Title: Tc00.1047053509717.30 – Exportin-1/Importin-beta-like domain-containing protein in Trypanosoma cruzi

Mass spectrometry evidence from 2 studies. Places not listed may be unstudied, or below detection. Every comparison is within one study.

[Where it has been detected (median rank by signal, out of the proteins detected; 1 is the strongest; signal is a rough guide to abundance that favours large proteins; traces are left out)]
- amastigotes — no. 2400 of 4700 (1 study)
- epimastigotes — no. 3500 of 7500 (1 study)

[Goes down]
- amastigotes vs epimastigotes, in Trypanosoma cruzi Sylvio X10 amastigotes purified from infected H9-C2 cardiomyocyte cultures vs Trypanosoma cruzi Sylvio X10 epimastigotes from axenic culture: 1.9x (n=4)
- cell-derived trypomastigotes vs epimastigotes, in Trypanosoma cruzi Sylvio X10 cell culture-derived trypomastigotes from infected H9-C2 cardiomyocyte cultures vs Trypanosoma cruzi Sylvio X10 epimastigotes from axenic culture: 1.6x (n=4)